**Gallus gallus PDCD4 Programmed cell death protein 4**

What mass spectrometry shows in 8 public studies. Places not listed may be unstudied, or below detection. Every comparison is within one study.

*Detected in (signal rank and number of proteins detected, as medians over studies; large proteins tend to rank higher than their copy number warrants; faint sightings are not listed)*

- midbrain [#510 of 5800 (1 study)]
- DT40 cells [#690 of 5100 (2 studies, 550 to 820)]
- bursa of Fabricius (Gallus gallus with Reticuloendotheliosis virus) [#720 of 5600 (1 study)]
- chondrogenic micromass culture [#2800 of 5900 (1 study)]
- brain [#4100 of 6300 (1 study)]

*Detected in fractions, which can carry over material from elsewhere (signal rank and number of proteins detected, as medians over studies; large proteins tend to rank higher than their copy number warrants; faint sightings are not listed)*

- DT40 cells, chromatin [#620 of 4200 (1 study)]

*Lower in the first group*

- chondrogenic micromass cultures from chicken embryonic limb bud chondroprogenitor cells; day 15 vs day 1 of chondrogenic culture: 2.7-fold (n=3)
- chondrogenic micromass cultures from chicken embryonic limb bud chondroprogenitor cells; day 6 vs day 1 of chondrogenic culture: 2.4-fold (n=3)

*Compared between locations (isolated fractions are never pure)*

- Gallus gallus embryo cells; migrasomes (collagen) vs cell body: 1.7-fold higher (n=3)

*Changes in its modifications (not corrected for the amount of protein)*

- S455 phosphorylation (Q98TX3): chicken embryos (blastoderm); diapause (cold storage at 16 °C for about a week) vs fresh: 1.5-fold lower (n=3)
- S455 phosphorylation (Q98TX3): chicken embryos (blastoderm); 4 h incubation at 37.8 °C vs diapause: 1.9-fold higher (n=3)